## CDK11-associated proteins in human THP-1 leukaemia cells treated with OTS964

CDK11 was immunoprecipitated from nuclear and chromatin lysates of THP-1 human acute monocytic leukaemia cells treated with OTS964 and compared with a rabbit IgG control from equally treated cells. OTS964 is a small-molecule inhibitor of CDK11, a kinase involved in splicing and in moving RNA polymerase II from promoter-proximal pausing into elongation. Enrichment over the control marks candidate binding partners while the kinase is inhibited.

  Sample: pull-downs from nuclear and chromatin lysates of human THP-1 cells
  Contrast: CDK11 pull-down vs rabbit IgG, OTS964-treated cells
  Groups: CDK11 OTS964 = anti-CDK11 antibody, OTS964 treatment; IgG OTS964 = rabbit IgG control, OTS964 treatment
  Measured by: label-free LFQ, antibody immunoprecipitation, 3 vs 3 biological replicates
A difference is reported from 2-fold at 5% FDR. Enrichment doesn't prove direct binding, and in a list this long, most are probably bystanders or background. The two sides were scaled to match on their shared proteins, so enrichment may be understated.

Of 456 proteins tested, 227 were enriched.

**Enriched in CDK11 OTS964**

| gene name | fold change | same direction in | q |
| --- | --- | --- | --- |
| PRPF8 | 53-fold | 3/3 | 1e-05 |
| SF3B2 | 44-fold | 3/3 | 5e-05 |
| SNRNP200 | 41-fold | 3/3 | 5e-05 |
| TOP2B | 37-fold | 3/3 | 1e-05 |
| SF3B3 | 33-fold | 3/3 | 5e-05 |
| RBM25 | 33-fold | 3/3 | 7e-05 |
| CDC5L | 32-fold | 3/3 | 0.0004 |
| SMU1 | 30-fold | 3/3 | 0.0009 |
| SNW1 | 28-fold | 3/3 | 5e-05 |
| THOC2 | 27-fold | 3/3 | 0.0002 |
| DDX46 | 27-fold | 3/3 | 6e-05 |
| PNN | 27-fold | 3/3 | 5e-05 |
| SF3A1 | 21-fold | 3/3 | 9e-05 |
| ACIN1 | 16-fold | 3/3 | 0.0002 |
| SF3B1 | 15-fold | 3/3 | 7e-05 |
| EFTUD2 | 14-fold | 3/3 | 5e-05 |
| SF3B4 | 12-fold | 3/3 | 0.0001 |
| DHX15 | 12-fold | 3/3 | 5e-05 |
| RBM39 | 12-fold | 3/3 | 0.0007 |
| SSRP1 | 12-fold | 3/3 | 0.002 |
| SRSF10 | 11-fold | 3/3 | 9e-05 |
| PUF60 | 11-fold | 3/3 | 5e-05 |
| PRPF19 | 11-fold | 3/3 | 5e-05 |
| DDX18 | 11-fold | 3/3 | 5e-05 |
| SUPT16H | 9.4-fold | 3/3 | 0.0002 |
| SF3A3 | 9-fold | 3/3 | 0.0007 |
| LUC7L3 | 8.6-fold | 3/3 | 0.0007 |
| SRRM2 | 8.5-fold | 3/3 | 0.0001 |
| SRSF6 | 8.1-fold | 3/3 | 5e-05 |
| RNPS1 | 7.8-fold | 3/3 | 6e-05 |
| ZNF207 | 6.2-fold | 3/3 | 0.02 |
| EIF4A3 | 6-fold | 3/3 | 7e-05 |
| DDX23 | 5.7-fold | 3/3 | 0.0008 |
| SRSF1 | 5.6-fold | 3/3 | 0.0001 |
| DOCK2 | 5.5-fold | 3/3 | 0.002 |
| U2SURP | 5.2-fold | 3/3 | 0.0005 |
| SAP18 | 5.1-fold | 3/3 | 0.0002 |
| RBMX | 5.1-fold | 3/3 | 0.0001 |
| DNAJC13 | 4.9-fold | 3/3 | 0.003 |
| DDX17 | 4.9-fold | 3/3 | 0.0003 |
| SRSF7 | 4.9-fold | 3/3 | 0.0001 |
| TRA2B | 4.8-fold | 3/3 | 0.0001 |
| SRPK1 | 4.8-fold | 3/3 | 0.0009 |
| ALYREF | 4.6-fold | 3/3 | 0.004 |
| SAMHD1 | 4.4-fold | 3/3 | 0.0002 |
| SRSF5 | 4.1-fold | 3/3 | 0.0003 |
| SRRM1 | 3.9-fold | 3/3 | 0.0001 |
| HP1BP3 | 3.6-fold | 3/3 | 0.0007 |
| SNRPD2 | 3.4-fold | 3/3 | 0.0005 |
| TOP1 | 3.3-fold | 3/3 | 0.001 |
| FXR1 | 3.3-fold | 3/3 | 0.001 |
| DDB1 | 3.2-fold | 3/3 | 0.004 |
| DHX30 | 3.2-fold | 3/3 | 0.002 |
| KHDRBS1 | 3.1-fold | 3/3 | 0.002 |
| BANF1 | 2.9-fold | 3/3 | 0.002 |
| HNRNPA3 | 2.9-fold | 3/3 | 0.0008 |
| MATR3 | 2.8-fold | 3/3 | 0.002 |
| SNRNP70 | 2.7-fold | 3/3 | 0.001 |
| SNRPD1 | 2.7-fold | 3/3 | 0.001 |
| SRSF11 | 2.7-fold | 3/3 | 0.002 |
| RPL14 | 2.7-fold | 3/3 | 0.002 |
| LUC7L2 | 2.7-fold | 3/3 | 0.0007 |
| HNRNPA1/HNRNPA1L3/HNRNPA1L2 | 2.5-fold | 3/3 | 0.003 |
| RCC2 | 2.5-fold | 3/3 | 0.003 |
| U2AF2 | 2.4-fold | 3/3 | 0.005 |
| ILF3 | 2.4-fold | 3/3 | 0.02 |
| SMARCA5 | 2.4-fold | 3/3 | 0.01 |
| RPL13A/RPL13AP3 | 2.3-fold | 3/3 | 0.0009 |
| THRAP3 | 2.3-fold | 3/3 | 0.002 |
| RPL18A | 2.2-fold | 3/3 | 0.01 |
| PARP1 | 2.2-fold | 3/3 | 0.006 |
| HNRNPM | 2.2-fold | 3/3 | 0.002 |
| RPL28 | 2.1-fold | 3/3 | 0.02 |
| DDX3X | 2.1-fold | 3/3 | 0.02 |
| H1-5 | 2.1-fold | 3/3 | 0.002 |
| H1-0 | 2.1-fold | 3/3 | 0.01 |
| RPS25 | 2-fold | 3/3 | 0.02 |
| RPL30 | 2-fold | 3/3 | 0.02 |
| RPS3A | 2-fold | 3/3 | 0.005 |

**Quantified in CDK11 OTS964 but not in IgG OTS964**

| symbol | replicates detected |
| --- | --- |
| ARHGAP4 | 3/3 |
| H2AX/H2AC1 | 3/3 |
| TFG | 3/3 |
| CDK11A | 3/3 |
| CSNK2A1/CSNK2A3 | 3/3 |
| GID8 | 3/3 |
| PRPF31 | 3/3 |
| TOP2A | 3/3 |
| PUM3 | 3/3 |
| THOC1 | 3/3 |
| SAP30BP | 3/3 |
| PAXBP1 | 3/3 |
| HNRNPDL | 3/3 |
| CCNL1 | 3/3 |
| ORC3 | 3/3 |
| PRPF38A | 3/3 |
| SNRPB2 | 3/3 |
| TRMT1L | 3/3 |
| RSL1D1 | 3/3 |
| SF3A2 | 3/3 |
| AQR | 3/3 |
| DNAJC17 | 3/3 |
| USP39 | 3/3 |
| ZMYM3 | 3/3 |
| CPSF7 | 3/3 |
| SF1 | 3/3 |
| LARP1 | 3/3 |
| MTREX | 3/3 |
| NAT10 | 3/3 |
| CSNK2B | 3/3 |
| ARMC8 | 3/3 |
| GTPBP1 | 3/3 |
| DDX50 | 3/3 |
| LYAR | 3/3 |
| DPY30 | 3/3 |
| RTRAF | 3/3 |
| FAR2 | 3/3 |
| BAZ1B | 3/3 |
| RBM8A | 3/3 |
| PRPF40A | 3/3 |
| NCAPG2 | 3/3 |
| THOC6 | 3/3 |
| BTBD2 | 3/3 |
| CDK11B | 3/3 |
| CSNK2A2 | 3/3 |
| SRP68 | 3/3 |
| SNRNP40 | 3/3 |
| LSM7 | 3/3 |
| DDX24 | 3/3 |
| CLK3 | 3/3 |
| SNRPG/SNRPGP15 | 3/3 |
| RBM3 | 3/3 |
| DDX1 | 3/3 |
| NUDT5 | 3/3 |
| CCNL2 | 3/3 |
| CPSF2 | 3/3 |
| NONO | 3/3 |
| CTNNBL1 | 3/3 |
| RPL34 | 3/3 |
| BRIX1 | 3/3 |
| PNO1 | 3/3 |
| RTCB | 3/3 |
| PSIP1 | 3/3 |
| NOL6 | 3/3 |
| FMR1 | 3/3 |
| DNAJC8 | 3/3 |
| IK | 3/3 |
| MYBBP1A | 3/3 |
| HADHB | 3/3 |
| CHD4 | 3/3 |
| CFAP20 | 3/3 |
| ASCC3 | 3/3 |
| PRKRA | 3/3 |
| LSM8 | 3/3 |
| SON | 3/3 |
| RASAL2 | 3/3 |
| URB1 | 3/3 |
| WDR26 | 3/3 |
| BAZ1A | 3/3 |
| MDC1 | 3/3 |
| SRP72 | 3/3 |
| STAG2 | 3/3 |
| PARP9 | 3/3 |
| POLR2E | 3/3 |
| LACTB | 3/3 |
| PRPF3 | 3/3 |
| SRPRB | 3/3 |
| RANBP9 | 3/3 |
| PDCD11 | 3/3 |
| KAT7 | 3/3 |
| ARID3A/ARID3C | 3/3 |
| TRRAP | 3/3 |
| SMC4 | 3/3 |
| TOE1 | 3/3 |
| RBM15 | 3/3 |
| RBM10 | 3/3 |
| PRPF4 | 3/3 |
| DTX3L | 3/3 |
| MAEA | 3/3 |
| FNDC3B | 3/3 |
| PDS5B | 3/3 |
| GRWD1 | 3/3 |
| EIF2AK2 | 3/3 |
| SMARCA2 | 3/3 |
| WBP11 | 3/3 |
| DECR1 | 3/3 |
| SNRPE | 3/3 |
| CBX3 | 3/3 |
| PLRG1 | 3/3 |
| ESYT2 | 3/3 |
| U2AF1 | 3/3 |
| DERA | 3/3 |
| SRP54 | 3/3 |
| BUB3 | 3/3 |
| RBM5 | 3/3 |
| BCAS2 | 3/3 |
| BUD31 | 3/3 |
| CEBPZ | 3/3 |
| LARP7 | 3/3 |
| CWC22 | 3/3 |
| HNRNPUL2 | 3/3 |
| CTSG | 3/3 |
| ATAD2 | 3/3 |
| CMAS | 3/3 |
| GTF2I | 3/3 |
| SRBD1 | 3/3 |
| EIF2B3 | 3/3 |
| DDX55 | 3/3 |
| RBM27 | 3/3 |
| TFIP11 | 3/3 |
| TCERG1 | 3/3 |
| RB1 | 3/3 |
| TXNL4A | 3/3 |
| RPF2 | 3/3 |
| SRRT | 3/3 |
| EMC1 | 3/3 |
| PCID2 | 3/3 |
| AP2A2 | 3/3 |
| RMND5A | 3/3 |
| DHX29 | 3/3 |
| SERBP1 | 3/3 |
| SMARCC1 | 3/3 |
| BMP8B/BMP8A | 3/3 |
| SNRPF | 3/3 |
| SAMD4B | 3/3 |
| SRSF3 | 3/3 |
| HNRNPA0 | 3/3 |
| INTS4 | 3/3 |

The kinase's partners are still dominated by U2 and U5 snRNP proteins and other spliceosome components, with CDK11A and CDK11B found only with the specific antibody. Both subunits of the FACT histone chaperone, SSRP1 and SUPT16H, and topoisomerase II are also enriched.